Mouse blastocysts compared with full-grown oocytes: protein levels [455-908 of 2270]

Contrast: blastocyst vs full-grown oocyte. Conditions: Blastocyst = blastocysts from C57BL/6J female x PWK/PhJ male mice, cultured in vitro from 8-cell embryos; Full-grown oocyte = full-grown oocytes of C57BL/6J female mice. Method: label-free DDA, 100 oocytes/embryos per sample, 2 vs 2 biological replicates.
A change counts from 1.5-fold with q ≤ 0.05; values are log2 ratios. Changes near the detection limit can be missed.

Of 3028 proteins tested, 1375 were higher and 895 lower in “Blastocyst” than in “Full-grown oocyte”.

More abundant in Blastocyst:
Cul5: +3.4, 2/2 agree; Alyref: +3.4, 2/2 agree; Smarcc1: +3.4, 2/2 agree; Matr3: +3.4, 2/2 agree; Snu13: +3.4, 2/2 agree; Cdh1: +3.4, 2/2 agree; Usp39: +3.4, 2/2 agree; Tmx2: +3.4, 2/2 agree; Myh10: +3.4, 2/2 agree; Wdr18: +3.4, 2/2 agree; Nme2: +3.3, 2/2 agree; Mrps30: +3.3, 2/2 agree; Sfpq: +3.3, 2/2 agree; Dab2: +3.3, 2/2 agree; Emc1: +3.3, 2/2 agree; Nhp2: +3.3, 2/2 agree; Uba3: +3.2, 2/2 agree; Rpl35: +3.2, 2/2 agree; Dcp1a: +3.2, 2/2 agree; Ranbp2: +3.2, 2/2 agree; Rbm8a: +3.2, 2/2 agree; Map1lc3b: +3.2, 2/2 agree; Atp6v0a4: +3.2, 2/2 agree.
Hnrnpl: +3.1, 2/2 agree; Ybx1: +3.1, 2/2 agree; Mtrex: +3.1, 2/2 agree; Capg: +3.1, 2/2 agree; Taldo1: +3.1, 2/2 agree; Hmga2: +3.1, 2/2 agree; Prxl2b: +3.1, 2/2 agree; Sf3a3: +3.1, 2/2 agree; Hnrnpm: +3.1, 2/2 agree; Ctnna1: +3.1, 2/2 agree; Heatr3: +3.0, 2/2 agree; Timm8a1: +3.0, 2/2 agree; Sall4: +3.0, 2/2 agree; Gsn: +3.0, 2/2 agree; Snrnp200: +3.0, 2/2 agree; Ddx46: +3.0, 2/2 agree; Chd4: +3.0, 2/2 agree; Elavl1: +3.0, 2/2 agree; Serpinb6: +3.0, 2/2 agree; Sf1: +3.0, 2/2 agree; Cldn4: +2.9, 2/2 agree; Ncl: +2.9, 2/2 agree; Ap2a2: +2.9, 2/2 agree.
Slirp: +2.9, 2/2 agree; Prmt1: +2.9, 2/2 agree; Plec: +2.9, 2/2 agree; Hnrnpd: +2.9, 2/2 agree; Lrrfip1: +2.9, 2/2 agree; Bud31: +2.9, 2/2 agree; Hnrnpdl: +2.9, 2/2 agree; Hibch: +2.9, 2/2 agree; Snrpa1: +2.9, 2/2 agree; Dhx9: +2.8, 2/2 agree; Tomm22: +2.8, 2/2 agree; Snrpd3: +2.8, 2/2 agree; Srsf3: +2.8, 2/2 agree; Mrps23: +2.8, 2/2 agree; Pa2g4: +2.8, 2/2 agree; Prim2: +2.8, 2/2 agree; Akr1b8: +2.8, 2/2 agree; Smpd4: +2.8, 2/2 agree; Xpot: +2.8, 2/2 agree; Gga2: +2.8, 2/2 agree; Srrt: +2.8, 2/2 agree; Srsf7: +2.8, 2/2 agree; Snrpg: +2.8, 2/2 agree.
Nono: +2.8, 2/2 agree; Parp1: +2.8, 2/2 agree; Myo1c: +2.8, 2/2 agree; Tjp2: +2.8, 2/2 agree; Mix23: +2.7, 2/2 agree; Hnrnpa1: +2.7, 2/2 agree; Nsun2: +2.7, 2/2 agree; Metap1: +2.7, 2/2 agree; Impdh2: +2.7, 2/2 agree; Gcsh: +2.7, 2/2 agree; Ddx39a: +2.7, 2/2 agree; Clpx: +2.7, 2/2 agree; Txn: +2.7, 2/2 agree; Chp1: +2.7, 2/2 agree; Tardbp: +2.7, 2/2 agree; Lamp2: +2.7, 2/2 agree; Pmpca: +2.6, 2/2 agree; Bcl2l10: +2.6, 2/2 agree; Rbm17: +2.6, 2/2 agree; Acaa2: +2.6, 2/2 agree; Rpl38: +2.6, 2/2 agree; Shmt2: +2.6, 2/2 agree; Acsf2: +2.6, 2/2 agree.
Rps14: +2.6, 2/2 agree; Rtn4: +2.6, 2/2 agree; Ilf3: +2.6, 2/2 agree; Dkc1: +2.6, 2/2 agree; Rpl29: +2.6, 2/2 agree; Wdr77: +2.6, 2/2 agree; Rpl18: +2.5, 2/2 agree; Hnrnpa2b1: +2.5, 2/2 agree; Cpsf6: +2.5, 2/2 agree; Hnrnpf: +2.5, 2/2 agree; Mcm7: +2.5, 2/2 agree; Rps20: +2.5, 2/2 agree; Gart: +2.5, 2/2 agree; Vars1: +2.5, 2/2 agree; Rpl7: +2.5, 2/2 agree; Mars1: +2.5, 2/2 agree; Rps26: +2.5, 2/2 agree; Lig1: +2.5, 2/2 agree; Marcksl1: +2.5, 2/2 agree; Rpl27: +2.5, 2/2 agree; Galk1: +2.5, 2/2 agree; Atg7: +2.4, 2/2 agree; Cluh: +2.4, 2/2 agree.
Rpl17: +2.4, 2/2 agree; Rpl23: +2.4, 2/2 agree; Ewsr1: +2.4, 2/2 agree; Rcc2: +2.4, 2/2 agree; Ctsd: +2.4, 2/2 agree; Luc7l3: +2.4, 2/2 agree; Rbmxl1: +2.4, 2/2 agree; Ncbp2: +2.4, 2/2 agree; Hnrnph1: +2.4, 2/2 agree; Ckap2: +2.4, 2/2 agree; Xrcc1: +2.4, 2/2 agree; Ctnnd1: +2.4, 2/2 agree; Mcm6: +2.4, 2/2 agree; Rps15: +2.4, 2/2 agree; Rps17: +2.4, 2/2 agree; Rpl32: +2.4, 2/2 agree; Bax: +2.4, 2/2 agree; Sephs1: +2.4, 2/2 agree; Rpl37a: +2.3, 2/2 agree; Ugdh: +2.3, 2/2 agree; Tpr: +2.3, 2/2 agree; Aprt: +2.3, 2/2 agree; Acot2/Acot1: +2.3, 2/2 agree.
Rpl11: +2.3, 2/2 agree.

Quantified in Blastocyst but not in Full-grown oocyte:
Capn2: 2/2 replicates; Nifk: 2/2 replicates; Fen1: 2/2 replicates; Prpsap2: 2/2 replicates; Kdm3b: 2/2 replicates; Pnn: 2/2 replicates; Shmt1: 2/2 replicates; Mcmbp: 2/2 replicates; Arid1a: 2/2 replicates; Dnajc8: 2/2 replicates; Dnttip2: 2/2 replicates; Khdrbs1: 2/2 replicates; Lama1: 2/2 replicates; Tes: 2/2 replicates; Nol6: 2/2 replicates; Ebna1bp2: 2/2 replicates; Las1l: 2/2 replicates; Utp14a: 2/2 replicates; Pum3: 2/2 replicates; Tns3: 2/2 replicates; Aatf: 2/2 replicates; Rif1: 2/2 replicates; Pds5a: 2/2 replicates; Plrg1: 2/2 replicates; Rbm3: 2/2 replicates; Vrk1: 2/2 replicates; Pdcd6: 2/2 replicates; Hmgn5: 2/2 replicates.
Utp20: 2/2 replicates; Pes1: 2/2 replicates; Mphosph10: 2/2 replicates; Dmgdh: 2/2 replicates; Rad21: 2/2 replicates; Atp5mk: 2/2 replicates; Clic1: 2/2 replicates; Slc6a8: 2/2 replicates; Poldip3: 2/2 replicates; Raver1: 2/2 replicates; Polr1a: 2/2 replicates; Ddx27: 2/2 replicates; Rrp1: 2/2 replicates; Smarcad1: 2/2 replicates; Tet2: 2/2 replicates; Hnrnpul1: 2/2 replicates; S100a11: 2/2 replicates; Pycard: 2/2 replicates; Nedd4l: 2/2 replicates; Lsm12: 2/2 replicates; Wdr43: 2/2 replicates; Tbl1xr1: 2/2 replicates; Plin2: 2/2 replicates; Fam50a: 2/2 replicates; Zmpste24: 2/2 replicates; Ezh2: 2/2 replicates; Ivns1abp: 2/2 replicates; Usp10: 2/2 replicates.
Larp1: 2/2 replicates; Ptcd3: 2/2 replicates; Ik: 2/2 replicates; Utp15: 2/2 replicates; Kdm1a: 2/2 replicates; Ddx47: 2/2 replicates; St14: 2/2 replicates; Eed: 2/2 replicates; Slc25a13: 2/2 replicates; Scpep1: 2/2 replicates; Slc44a4: 2/2 replicates; Snw1: 2/2 replicates; Cnn2: 2/2 replicates; Baz1b: 2/2 replicates; Wdr75: 2/2 replicates; Ncapd2: 2/2 replicates; Pwp1: 2/2 replicates; Wapl: 2/2 replicates; Baz1a: 2/2 replicates; Slc5a11: 2/2 replicates; Smu1: 2/2 replicates; Gla: 2/2 replicates; FAM120A: 2/2 replicates; Purb: 2/2 replicates; Smpdl3a: 2/2 replicates; Spns1: 2/2 replicates; Mrto4: 2/2 replicates; Prpsap1: 2/2 replicates.
Llgl2: 2/2 replicates; Fam98b: 2/2 replicates; Gabpa: 2/2 replicates; Slc39a4: 2/2 replicates; Creg1: 2/2 replicates; Slc5a6: 2/2 replicates; Erf: 2/2 replicates; Mtch2: 2/2 replicates; Psip1: 2/2 replicates; Glipr2: 2/2 replicates; Mkrn1: 2/2 replicates; Qki: 2/2 replicates; Srsf10: 2/2 replicates; Klf5: 2/2 replicates; Pnkp: 2/2 replicates; Nt5dc1: 2/2 replicates; Gpat3: 2/2 replicates; Ddx56: 2/2 replicates; Lama5: 2/2 replicates; Gnpnat1: 2/2 replicates; Stard10: 2/2 replicates; Hmgb3: 2/2 replicates; Rrp7a: 2/2 replicates; Zcchc8: 2/2 replicates; Snrpb2: 2/2 replicates; Zc3h18: 2/2 replicates; Bag3: 2/2 replicates; Cdx2: 2/2 replicates.
Bach1: 2/2 replicates; Ctcf: 2/2 replicates; Smndc1: 2/2 replicates; Glb1: 2/2 replicates; Cwf19l1: 2/2 replicates; Rrs1: 2/2 replicates; Dis3: 2/2 replicates; Gnpda1: 2/2 replicates; Hnrnph2: 2/2 replicates; Pak1ip1: 2/2 replicates; Ppp4r2: 2/2 replicates; Noc3l: 2/2 replicates; Krt7: 2/2 replicates; Utp3: 2/2 replicates; Pura: 2/2 replicates; Rnf2: 2/2 replicates; Papola: 2/2 replicates; Sparc: 2/2 replicates; Lrba: 2/2 replicates; Cers2: 2/2 replicates; Eef1e1: 2/2 replicates; Rpl7l1: 2/2 replicates; Thoc2: 2/2 replicates; P4ha1: 2/2 replicates; Rbm10: 2/2 replicates; Ctr9: 2/2 replicates.

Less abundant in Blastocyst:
Paip1: -3.2, 2/2 agree; Nudt5: -3.1, 2/2 agree; Nlrp14: -3.1, 2/2 agree; Cops9: -3.1, 2/2 agree; Gda: -3.1, 2/2 agree; Hectd3: -3.1, 2/2 agree; Nlrp9a: -3.1, 2/2 agree; Acox3: -3.0, 2/2 agree; Mtch1: -3.0, 2/2 agree; Pdxp: -3.0, 2/2 agree; Atp2c1: -3.0, 2/2 agree; Atg5: -3.0, 2/2 agree; Gdpd1: -3.0, 2/2 agree; Pycr3: -2.9, 2/2 agree; Itsn2: -2.9, 2/2 agree; Acot8: -2.9, 2/2 agree; Nt5c2: -2.9, 2/2 agree; Sdf2l1: -2.9, 2/2 agree; Calb1: -2.9, 2/2 agree; Pdia3: -2.9, 2/2 agree; Gng12: -2.9, 2/2 agree; Aarsd1: -2.9, 2/2 agree; Dnmt1: -2.9, 2/2 agree; Ngly1: -2.9, 2/2 agree; Dhrs1: -2.9, 2/2 agree; Gnpda2: -2.9, 2/2 agree; Selenoo: -2.9, 2/2 agree; Tomm34: -2.9, 2/2 agree; St13: -2.9, 2/2 agree.
Lancl1: -2.9, 2/2 agree; Fam3c: -2.9, 2/2 agree; Nlrp9b: -2.8, 2/2 agree; Fth1: -2.8, 2/2 agree; Hyou1: -2.8, 2/2 agree; Usp15: -2.8, 2/2 agree; Cfl2: -2.8, 2/2 agree; Eif4e3: -2.8, 2/2 agree; Tsc22d1: -2.8, 2/2 agree; Dctpp1: -2.8, 2/2 agree; Xpo7: -2.8, 2/2 agree; Pecr: -2.8, 2/2 agree; Wdr82: -2.8, 2/2 agree; Nudc: -2.8, 2/2 agree; Bnip3l: -2.7, 2/2 agree; Pi4k2a: -2.7, 2/2 agree; Atl3: -2.7, 2/2 agree; Pfkl: -2.7, 2/2 agree; Lsm1: -2.7, 2/2 agree; Cdk5: -2.7, 2/2 agree; Msra: -2.7, 2/2 agree; Dcun1d1: -2.7, 2/2 agree; Rufy1: -2.7, 2/2 agree; Aspscr1: -2.7, 2/2 agree; Tbca: -2.7, 2/2 agree; Mat2b: -2.7, 2/2 agree; Hbs1l: -2.7, 2/2 agree; Ndufa4: -2.7, 2/2 agree; Igf2bp2: -2.7, 2/2 agree.
Prdx2: -2.7, 2/2 agree; Galm: -2.7, 2/2 agree; Txndc5: -2.7, 2/2 agree; Skp1: -2.7, 2/2 agree; Anxa7: -2.7, 2/2 agree; Znrd2: -2.7, 2/2 agree; Arhgef7: -2.7, 2/2 agree; Pkm: -2.6, 2/2 agree; Abcd3: -2.6, 2/2 agree; Dlgap4: -2.6, 2/2 agree; Nlrp4a: -2.6, 2/2 agree; Aco1: -2.6, 2/2 agree; Pafah1b3: -2.6, 2/2 agree; Nexn: -2.6, 2/2 agree; Rpe: -2.6, 2/2 agree; Vps33b: -2.5, 2/2 agree; Gfpt1: -2.5, 2/2 agree; Prdx1: -2.5, 2/2 agree; Lrch4: -2.5, 2/2 agree; Kiaa2013: -2.5, 2/2 agree; Relch: -2.5, 2/2 agree; Cul1: -2.5, 2/2 agree; Shcbp1: -2.5, 2/2 agree; Alg13: -2.5, 2/2 agree; Natd1: -2.5, 2/2 agree; Nudt7: -2.5, 2/2 agree; Tuba3a: -2.5, 2/2 agree; Txnrd1: -2.5, 2/2 agree; Gale: -2.4, 2/2 agree.
Clcc1: -2.4, 2/2 agree; Pdcd6ip: -2.4, 2/2 agree; Tpmt: -2.4, 2/2 agree; Nceh1: -2.4, 2/2 agree; Rbx1: -2.4, 2/2 agree; Padi6: -2.4, 2/2 agree; Syap1: -2.4, 2/2 agree; Ggct: -2.4, 2/2 agree; Ldhb: -2.4, 2/2 agree; Alg1: -2.4, 2/2 agree; Abcf3: -2.4, 2/2 agree; Tm9sf2: -2.4, 2/2 agree; Carhsp1: -2.4, 2/2 agree; Ttc5: -2.4, 2/2 agree; Pcm1: -2.4, 2/2 agree; Hectd1: -2.4, 2/2 agree; Hsp90b1: -2.4, 2/2 agree; Rdx: -2.4, 2/2 agree; Ube3a: -2.4, 2/2 agree; Osbp: -2.3, 2/2 agree; Man2c1: -2.3, 2/2 agree; Aldh2: -2.3, 2/2 agree; Pcyox1: -2.3, 2/2 agree; Akr1b1: -2.3, 2/2 agree; Ahcyl2: -2.3, 2/2 agree; Gja1: -2.3, 2/2 agree; Nap1l4: -2.3, 2/2 agree; Vamp7: -2.3, 2/2 agree; Ppme1: -2.3, 2/2 agree.
Parp4: -2.3, 2/2 agree; Ap1m1: -2.3, 2/2 agree; Ada: -2.3, 2/2 agree; Aldh9a1: -2.3, 2/2 agree; Vkorc1: -2.3, 2/2 agree; Smpdl3b: -2.3, 2/2 agree; Gstt2: -2.3, 2/2 agree; Otub1: -2.3, 2/2 agree; Ywhaq: -2.3, 2/2 agree; Pebp1: -2.3, 2/2 agree; Zwilch: -2.3, 2/2 agree; Akr7a2: -2.3, 2/2 agree; Ywhag: -2.3, 2/2 agree; Ipo9: -2.3, 2/2 agree; Pithd1: -2.3, 2/2 agree; Abhd12: -2.3, 2/2 agree; Plxnb2: -2.2, 2/2 agree; Pcbd1: -2.2, 2/2 agree; Rab18: -2.2, 2/2 agree; Plaa: -2.2, 2/2 agree; Iah1: -2.2, 2/2 agree; Dcakd: -2.2, 2/2 agree; Nsf: -2.2, 2/2 agree.

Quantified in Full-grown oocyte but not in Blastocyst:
Arl6ip1: 2/2 replicates; Acaa1b: 2/2 replicates; Cdc42se2: 2/2 replicates; Map4k4: 2/2 replicates; Marf1: 2/2 replicates; Nudt14: 2/2 replicates; Septin6: 2/2 replicates; Hid1: 2/2 replicates; Clip1: 2/2 replicates; Dhrs13: 2/2 replicates; Erich5: 2/2 replicates; Arhgap28: 2/2 replicates; Znfx1: 2/2 replicates; Gnpat: 2/2 replicates; Jag1: 2/2 replicates; Npr2: 2/2 replicates; Tdrd5: 2/2 replicates; Mcee: 2/2 replicates; Nin: 2/2 replicates; Bicd2: 2/2 replicates; Khdc1b: 2/2 replicates; Cdh2: 2/2 replicates; Notch2: 2/2 replicates; Prkd1: 2/2 replicates; Q8BGC1 (UPF0489 protein C5orf22 homolog): 2/2 replicates.
Pikfyve: 2/2 replicates; Nmral1: 2/2 replicates; Dop1a: 2/2 replicates; Stx2: 2/2 replicates; Tspan14: 2/2 replicates; Dbndd1: 2/2 replicates; Ahsa2: 2/2 replicates; Oog2: 2/2 replicates; Arrdc1: 2/2 replicates; Heatr6: 2/2 replicates; Pdcd2l: 2/2 replicates; Arl8a: 2/2 replicates; Tm7sf3: 2/2 replicates.